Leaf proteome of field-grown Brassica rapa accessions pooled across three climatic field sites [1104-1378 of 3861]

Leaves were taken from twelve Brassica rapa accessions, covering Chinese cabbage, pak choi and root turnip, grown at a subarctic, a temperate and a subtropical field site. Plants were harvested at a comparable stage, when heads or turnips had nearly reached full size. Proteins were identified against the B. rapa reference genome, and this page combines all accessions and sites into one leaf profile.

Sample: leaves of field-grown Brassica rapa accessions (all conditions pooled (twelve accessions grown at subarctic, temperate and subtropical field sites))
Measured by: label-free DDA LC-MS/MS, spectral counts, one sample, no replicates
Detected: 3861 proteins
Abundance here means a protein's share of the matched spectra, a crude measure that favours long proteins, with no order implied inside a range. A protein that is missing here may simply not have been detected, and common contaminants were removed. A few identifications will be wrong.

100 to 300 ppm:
gene or accession,protein name
NP_001288846.1,universal stress protein A-like protein
NP_001288895.1,"pyruvate dehydrogenase E1 component subunit alpha-1, mitochondrial"
NP_001288970.1,universal stress protein A-like protein
XP_009101618.1,CBBY-like protein isoform X1
XP_009101799.1,ankyrin repeat domain-containing protein 2A
XP_009102004.2,S-alkyl-thiohydroximate lyase SUR1
XP_009102142.1,60S ribosomal protein L28-1
XP_009102600.1,"endo-1,3"
XP_009102804.1,damage-control phosphatase At2g17340
XP_009103293.1,uncharacterized protein LOC103829375
XP_009103617.1,"uncharacterized protein At2g27730, mitochondrial"
XP_009103948.1,"phosphoribosylformylglycinamidine cyclo-ligase, chloroplastic"
XP_009103971.2,"sedoheptulose-1,7-bisphosphatase, chloroplastic isoform X1"
XP_009104198.1,"ferredoxin, leaf L-A"
XP_009104223.1,uncharacterized protein LOC103830228
XP_009104252.1,60S ribosomal protein L37a-2
XP_009104526.1,2-dehydro-3-deoxyphosphooctonate aldolase 1
XP_009104612.2,indole glucosinolate O-methyltransferase 4 isoform X1
XP_009104691.1,SKP1-like protein 1A
XP_009104720.1,"glycine--tRNA ligase, chloroplastic/mitochondrial 2"
XP_009105119.1,60S ribosomal protein L17-2
XP_009105745.1,transmembrane protein 214
XP_009105788.1,UDP-glucose:glycoprotein glucosyltransferase isoform X2
XP_009105920.1,germin-like protein 1
XP_009105961.1,"protein LOW PSII ACCUMULATION 3, chloroplastic"
XP_009105962.1,"ribulose bisphosphate carboxylase/oxygenase activase, chloroplastic"
XP_009106056.1,"serine protease SPPA, chloroplastic"
XP_009106086.2,"probable phosphoribosylformylglycinamidine synthase, chloroplastic/mitochondrial"
XP_009106130.1,uncharacterized protein LOC103831934
XP_009106146.1,mannose-1-phosphate guanyltransferase alpha isoform X1
XP_009106269.1,prolyl endopeptidase
XP_009106281.1,chaperone protein dnaJ 10
XP_009106372.1,"psbP domain-containing protein 4, chloroplastic"
XP_009106600.1,EP1-like glycoprotein 3
XP_009107334.1,"chorismate synthase, chloroplastic"
XP_009107339.1,non-specific lipid-transfer protein 2-like
XP_009107423.2,"succinate dehydrogenase subunit 5, mitochondrial isoform X1"
XP_009107430.3,"gamma carbonic anhydrase 2, mitochondrial isoform X1"
XP_009107907.1,acetyl-CoA carboxylase 1
XP_009108011.1,"glucose-6-phosphate 1-dehydrogenase 1, chloroplastic"
XP_009108403.1,26S proteasome non-ATPase regulatory subunit 13 homolog B
XP_009108578.2,FAM10 family protein At4g22670
XP_009108614.1,"early light-induced protein 1, chloroplastic"
XP_009108713.1,40S ribosomal protein S3a-2
XP_009109023.1,"threonine synthase 1, chloroplastic"
XP_009109156.1,"aconitate hydratase 2, mitochondrial"
XP_009109427.1,haloacid dehalogenase-like hydrolase domain-containing protein At4g39970
XP_009109685.2,26S proteasome non-ATPase regulatory subunit 11 homolog
XP_009110140.2,14-3-3-like protein GF14 omega
XP_009110331.1,"phosphoserine phosphatase, chloroplastic"
XP_009110340.1,60S ribosomal protein L6-1
XP_009110415.1,"alanine aminotransferase 1, mitochondrial"
XP_009110491.1,methyl-CpG-binding domain-containing protein 10 isoform X2
XP_009110543.1,"single-stranded DNA-binding protein WHY1, chloroplastic"
XP_009110591.1,"allene oxide cyclase 4, chloroplastic"
XP_009110627.1,bifunctional UDP-glucose 4-epimerase and UDP-xylose 4-epimerase 1
XP_009110697.2,"ATP-dependent Clp protease proteolytic subunit 6, chloroplastic"
XP_009110969.2,"protein TIC110, chloroplastic"
XP_009111159.2,probable aspartic proteinase GIP2
XP_009111477.1,"beta-amylase 2, chloroplastic"
XP_009111528.2,delta(24)-sterol reductase isoform X1
XP_009111635.1,"ribosome-binding factor PSRP1, chloroplastic"
XP_009111696.1,uncharacterized protein LOC103837120
XP_009111813.1,"adenylate kinase 2, chloroplastic"
XP_009112095.1,cyclase-associated protein 1
XP_009112198.1,"glucan endo-1,3-beta-glucosidase 7"
XP_009112238.1,"NAD-dependent malic enzyme 1, mitochondrial"
XP_009112244.1,serine--glyoxylate aminotransferase
XP_009112278.1,"3-dehydroquinate synthase, chloroplastic"
XP_009112324.1,dolichyl-diphosphooligosaccharide--protein glycosyltransferase 48 kDa subunit
XP_009112541.1,bifunctional aspartate aminotransferase and glutamate/aspartate-prephenate aminotransferase isoform X1
XP_009113064.1,"acid beta-fructofuranosidase 3, vacuolar"
XP_009113187.1,uncharacterized protein LOC103838490
XP_009113528.2,uncharacterized protein LOC103838830 isoform X2
XP_009113614.1,60S ribosomal protein L9-2
XP_009113721.1,non-specific lipid transfer protein GPI-anchored 1
XP_009113790.1,"3-oxoacyl-[acyl-carrier-protein] reductase 1, chloroplastic"
XP_009114120.1,"glutamyl-tRNA(Gln) amidotransferase subunit A, chloroplastic/mitochondrial"
XP_009114452.1,stress-response A/B barrel domain-containing protein HS1
XP_009114586.1,pyrophosphate--fructose 6-phosphate 1-phosphotransferase subunit beta 2
XP_009114597.1,short-chain dehydrogenase/reductase SDRA
XP_009114613.1,uncharacterized protein LOC103839877
XP_009114707.1,EG45-like domain containing protein 2 isoform X1
XP_009114790.1,leucine-rich repeat receptor-like serine/threonine-protein kinase BAM1
XP_009115160.1,"photosystem I reaction center subunit psaK, chloroplastic"
XP_009115443.1,glutathione S-transferase U13
XP_009115799.1,"naringenin,2-oxoglutarate 3-dioxygenase"
XP_009116003.2,60S ribosomal protein L24-2
XP_009116034.1,aquaporin PIP2-1
XP_009116057.1,ras-related protein RABE1a
XP_009116072.1,actin-1
XP_009116140.1,"tryptophan synthase alpha chain, chloroplastic"
XP_009116193.1,protein disulfide isomerase-like 1-3
XP_009116505.1,"phenylalanine--tRNA ligase, chloroplastic/mitochondrial"
XP_009116530.2,DEAD-box ATP-dependent RNA helicase 11
XP_009116815.2,cystine lyase CORI3
XP_009116893.1,"proline--tRNA ligase, cytoplasmic"
XP_009116907.1,nodal modulator 1
XP_009117013.2,uncharacterized protein LOC103842151
XP_009117610.1,60S ribosomal protein L6-1
XP_009117793.1,40S ribosomal protein S12-2
XP_009118462.1,"6-phosphofructo-2-kinase/fructose-2,6-bisphosphatase"
XP_009118541.1,ras-related protein RABA1a
XP_009118779.2,"calvin cycle protein CP12-1, chloroplastic"
XP_009119002.1,uncharacterized protein LOC103843989
XP_009119039.2,"oxygen-evolving enhancer protein 2, chloroplastic"
XP_009119050.1,peroxisomal and mitochondrial division factor 2
XP_009119412.2,UDP-glycosyltransferase 73B5
XP_009119642.1,"protoporphyrinogen oxidase 1, chloroplastic"
XP_009119669.1,"pyruvate dehydrogenase E1 component subunit alpha-3, chloroplastic"
XP_009119891.3,importin subunit beta-1
XP_009120180.1,"asparagine--tRNA ligase, cytoplasmic 1"
XP_009120819.1,40S ribosomal protein S8-1
XP_009120951.1,"divinyl chlorophyllide a 8-vinyl-reductase, chloroplastic"
XP_009121123.1,ankyrin repeat domain-containing protein 2B
XP_009121765.1,"cytochrome b-c1 complex subunit Rieske-2, mitochondrial"
XP_009121830.1,"dicarboxylate transporter 1, chloroplastic"
XP_009122142.3,peroxidase P7
XP_009122317.1,"ribulose-5-phosphate-3-epimerase, chloroplastic isoform X1"
XP_009122387.1,aspartyl protease AED3
XP_009122533.1,"malate dehydrogenase 2, glyoxysomal"
XP_009122599.1,protein BTR1 isoform X1
XP_009122802.1,uncharacterized protein LOC103847473
XP_009123173.1,adenosine kinase 1
XP_009123288.1,MD-2-related lipid-recognition protein ROSY1
XP_009123935.1,phosphoinositide phospholipase C 2
XP_009125219.2,dynamin-related protein 1A
XP_009125359.1,"heat shock 70 kDa protein 10, mitochondrial isoform X1"
XP_009125829.1,"NADH dehydrogenase [ubiquinone] iron-sulfur protein 7, mitochondrial"
XP_009126109.1,"biotin carboxyl carrier protein of acetyl-CoA carboxylase 1, chloroplastic"
XP_009126128.1,"protein TIC 40, chloroplastic"
XP_009126368.1,"alanine--glyoxylate aminotransferase 2 homolog 1, mitochondrial"
XP_009126550.1,probable 2-carboxy-D-arabinitol-1-phosphatase isoform X1
XP_009126808.1,eukaryotic translation initiation factor
XP_009127022.1,"protein ACTIVITY OF BC1 COMPLEX KINASE 1, chloroplastic"
XP_009127119.1,"homogentisate 1,2-dioxygenase"
XP_009127206.1,plastidial pyruvate kinase 2
XP_009127474.2,glutamine synthetase cytosolic isozyme 1-2
XP_009127828.1,MLP-like protein 31
XP_009127886.1,subtilisin-like protease SBT3.9
XP_009128026.1,cytosolic sulfotransferase 16
XP_009128231.1,protein disulfide isomerase-like 1-2
XP_009129141.1,"2-C-methyl-D-erythritol 4-phosphate cytidylyltransferase, chloroplastic"
XP_009129713.1,nitrile-specifier protein 5
XP_009129770.1,"photosystem II D1 precursor processing protein PSB27-H2, chloroplastic"
XP_009130030.2,cytosolic purine 5'-nucleotidase
XP_009130574.1,uncharacterized protein LOC103855356
XP_009130636.1,macrophage migration inhibitory factor homolog isoform X1
XP_009131243.2,"diaminopimelate decarboxylase 2, chloroplastic"
XP_009131373.1,probable alpha-mannosidase At5g13980
XP_009131657.1,40S ribosomal protein S16-3-like
XP_009132068.2,26S proteasome regulatory subunit 6B homolog
XP_009132084.1,temperature-induced lipocalin-1
XP_009132240.1,"heat shock 70 kDa protein 9, mitochondrial"
XP_009132424.2,phosphoenolpyruvate carboxykinase (ATP)
XP_009132473.2,glutamate synthase 1
XP_009132605.1,non-specific lipid-transfer protein 3
XP_009133124.1,aquaporin PIP2-2
XP_009133222.1,uncharacterized protein LOC103857751
XP_009133395.1,eukaryotic translation initiation factor 3 subunit F
XP_009133406.1,clathrin light chain 2
XP_009133615.1,endochitinase CHI
XP_009133653.2,"6,7-dimethyl-8-ribityllumazine synthase, chloroplastic"
XP_009134060.1,probable aspartyl aminopeptidase
XP_009134062.1,adenylate kinase 3
XP_009134113.1,"arginase 1, mitochondrial"
XP_009134299.1,"leucine--tRNA ligase, chloroplastic/mitochondrial"
XP_009134421.1,V-type proton ATPase subunit F
XP_009134529.1,mitogen-activated protein kinase 4
XP_009134560.1,formamidase
XP_009134709.1,"isopentenyl-diphosphate Delta-isomerase II, chloroplastic"
XP_009134738.1,"polyribonucleotide nucleotidyltransferase 1, chloroplastic isoform X1"
XP_009134791.1,40S ribosomal protein S3a-2
XP_009134909.1,chloroplast envelope quinone oxidoreductase homolog
XP_009134933.2,glyoxysomal fatty acid beta-oxidation multifunctional protein MFP-a
XP_009135032.1,uncharacterized protein LOC103859273
XP_009135090.1,non-specific lipid-transfer protein 6
XP_009135218.1,NADH dehydrogenase [ubiquinone] 1 alpha subcomplex subunit 6
XP_009135358.1,"protein FLUORESCENT IN BLUE LIGHT, chloroplastic isoform X1"
XP_009135376.1,pectinesterase/pectinesterase inhibitor 3
XP_009135425.1,"reticulon-4-interacting protein 1, mitochondrial"
XP_009135634.2,"D-3-phosphoglycerate dehydrogenase 3, chloroplastic"
XP_009135887.1,"glutamyl-tRNA(Gln) amidotransferase subunit B, chloroplastic/mitochondrial"
XP_009136107.1,peptidyl-prolyl cis-trans isomerase FKBP15-1
XP_009136249.1,vacuolar-sorting receptor 3
XP_009136325.1,L-ascorbate peroxidase 3
XP_009136631.1,prosaposin
XP_009136673.1,"ATP synthase subunit d, mitochondrial"
XP_009136925.1,peroxisomal (S)-2-hydroxy-acid oxidase GLO5
XP_009136980.1,"short-chain dehydrogenase TIC 32, chloroplastic"
XP_009137369.2,coatomer subunit beta'-3 isoform X1
XP_009137930.1,gamma-glutamyl peptidase 1
XP_009138900.1,"cysteine synthase, mitochondrial"
XP_009139086.1,"psbP domain-containing protein 6, chloroplastic"
XP_009139163.1,"triosephosphate isomerase, cytosolic"
XP_009139266.2,"fructose-1,6-bisphosphatase, chloroplastic"
XP_009139447.1,probable aspartyl protease At4g16563
XP_009139565.1,"long-chain-fatty-acid--[acyl-carrier-protein] ligase AEE15, chloroplastic"
XP_009139654.1,serine carboxypeptidase-like 20
XP_009139734.1,glutamine synthetase cytosolic isozyme 1-1
XP_009139754.1,pyridoxal kinase
XP_009140051.1,"50S ribosomal protein L27, chloroplastic"
XP_009140108.1,"6-phosphogluconate dehydrogenase, decarboxylating 3, chloroplastic"
XP_009140720.1,PITH domain-containing protein 1
XP_009140747.1,epoxide hydrolase A
XP_009140805.1,"ferredoxin, root R-B2"
XP_009140840.1,"ruBisCO large subunit-binding protein subunit alpha, chloroplastic"
XP_009141385.1,"uncharacterized protein At2g34460, chloroplastic"
XP_009141714.1,neutral ceramidase 2
XP_009141962.1,"uncharacterized methyltransferase At2g41040, chloroplastic"
XP_009142047.1,"outer envelope pore protein 16-3, chloroplastic/mitochondrial"
XP_009142326.2,"3-phosphoshikimate 1-carboxyvinyltransferase, chloroplastic"
XP_009142507.1,universal stress protein PHOS34
XP_009142777.2,"insulin-degrading enzyme-like 1, peroxisomal"
XP_009142838.1,small ubiquitin-related modifier 1
XP_009142948.1,defensin-like protein 195
XP_009143882.1,"chaperonin CPN60-like 1, mitochondrial"
XP_009144343.1,peptidyl-prolyl cis-trans isomerase CYP19-4
XP_009144577.1,uncharacterized protein LOC103868218
XP_009144839.1,cis-3-alkyl-4-alkyloxetan-2-one decarboxylase
XP_009146263.1,lectin-like protein At3g16530
XP_009146297.2,"multiple organellar RNA editing factor 8, chloroplastic/mitochondrial"
XP_009146432.1,"dihydrolipoyllysine-residue acetyltransferase component 2 of pyruvate dehydrogenase complex, mitochondrial"
XP_009146474.1,importin subunit alpha-2
XP_009146620.1,bifunctional protein FolD 2
XP_009146969.1,importin subunit beta-1
XP_009146984.1,elongation factor P
XP_009147149.1,galactokinase
XP_009147248.1,aminopeptidase P2
XP_009147614.1,protein DJ-1 homolog B-like
XP_009147698.1,protein disulfide isomerase-like 1-5
XP_009147842.2,protease 2
XP_009148011.1,"probable 3-hydroxyisobutyrate dehydrogenase-like 1, mitochondrial"
XP_009148281.1,"ATP phosphoribosyltransferase 2, chloroplastic"
XP_009148437.1,"ferredoxin-1, chloroplastic"
XP_009149843.1,uncharacterized protein LOC103873171
XP_009150168.1,fasciclin-like arabinogalactan protein 2
XP_009150289.1,brefeldin A-inhibited guanine nucleotide-exchange protein 5 isoform X1
XP_009151107.1,NADP-dependent malic enzyme 3
XP_009151140.1,"DEAD-box ATP-dependent RNA helicase 3, chloroplastic"
XP_009151388.1,tubulin beta-2 chain
XP_009151404.1,"1-deoxy-D-xylulose 5-phosphate reductoisomerase, chloroplastic"
XP_009151436.1,"protein ABCI7, chloroplastic"
XP_009151588.1,NADH dehydrogenase [ubiquinone] 1 alpha subcomplex subunit 2
XP_009151651.1,cysteine-rich repeat secretory protein 55
XP_009151968.1,"succinate dehydrogenase [ubiquinone] iron-sulfur subunit 1, mitochondrial"
XP_009152222.1,ribonuclease 1
XP_018509388.1,cysteine synthase
XP_018510384.1,protein fluG isoform X1
XP_018510531.1,40S ribosomal protein S7
XP_018511174.1,"dihydrolipoyllysine-residue succinyltransferase component of 2-oxoglutarate dehydrogenase complex 1, mitochondrial isoform X1"
XP_018511657.1,"20 kDa chaperonin, chloroplastic"
XP_018512204.2,COP1-interactive protein 1 isoform X1
XP_018512380.1,actin-depolymerizing factor 3
XP_033128014.1,puromycin-sensitive aminopeptidase
XP_033131488.1,"glycine-rich RNA-binding protein 5, mitochondrial"
XP_033132271.1,selenium-binding protein 2
XP_033133498.1,serine carboxypeptidase-like 29
XP_033133704.1,myrosinase MA1
XP_033135367.1,"bifunctional dTDP-4-dehydrorhamnose 3,5-epimerase/dTDP-4-dehydrorhamnose reductase"
XP_033136259.1,ATP-citrate synthase alpha chain protein 2
XP_033137307.1,probable mediator of RNA polymerase II transcription subunit 37e
XP_033138006.1,"K(+) efflux antiporter 1, chloroplastic"
XP_033140093.1,40S ribosomal protein S7-3 isoform X1
XP_033140577.1,L-ascorbate oxidase homolog
XP_033141820.1,"protein ACTIVITY OF BC1 COMPLEX KINASE 3, chloroplastic"
XP_033142845.1,pectinesterase/pectinesterase inhibitor 3
XP_033143493.1,12-oxophytodienoate reductase 3
XP_033143613.1,mediator of RNA polymerase II transcription subunit 37f
XP_033144768.1,importin subunit alpha-2
XP_033145729.1,"arginine biosynthesis bifunctional protein ArgJ, chloroplastic"
XP_033146018.1,protease inhibitor HPI-like
XP_033147046.1,ribosome-binding ATPase YchF
XP_033147136.1,tropinone reductase homolog At2g29310 isoform X2
XP_033147354.1,"probable plastid-lipid-associated protein 10, chloroplastic"